aralkylamine N-acetyltransferase (CELE_W02D7.4) in Caenorhabditis elegans

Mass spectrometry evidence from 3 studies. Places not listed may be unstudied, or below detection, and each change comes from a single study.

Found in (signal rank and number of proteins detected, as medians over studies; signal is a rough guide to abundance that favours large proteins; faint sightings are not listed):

young adult | no. 2400 of 5400 (1 study)
whole organism | no. 2100 of 3200 (1 study)

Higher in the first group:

adult day 12 vs adult day 2, both control RNAi [whole adult Caenorhabditis elegans worms fed E. coli HT115]: 1.8x (n=5)

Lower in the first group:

cisplatin (300 ug/ml, 6 h) vs untreated [1-day-old adult Caenorhabditis elegans wild-type worms]: 3.2x (n=4)
cisplatin (300 ug/ml, 6 h) vs untreated, in sek-1 mutants [1-day-old adult Caenorhabditis elegans sek-1 mutant worms]: 2.9x (n=4)